Gallus gallus CUL4A CULLIN_2 domain-containing protein [F1P2U1]

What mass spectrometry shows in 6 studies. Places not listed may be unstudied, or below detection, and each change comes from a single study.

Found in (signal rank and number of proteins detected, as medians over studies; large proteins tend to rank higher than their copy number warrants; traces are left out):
chondrogenic micromass culture  rank 2200 of 5900 (1 study)
midbrain  rank 2400 of 5800 (1 study)
liver  rank 2700 of 5300 (1 study)
DT40 cells  rank 3300 of 6100 (1 study)
brain  rank 3900 of 6300 (1 study)

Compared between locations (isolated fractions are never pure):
migrasomes (collagen) vs cell body [Gallus gallus embryo cells]: 1.6-fold lower (n=3)
migrasomes (trypsin) vs cell body [Gallus gallus embryo cells]: 2-fold lower (n=2)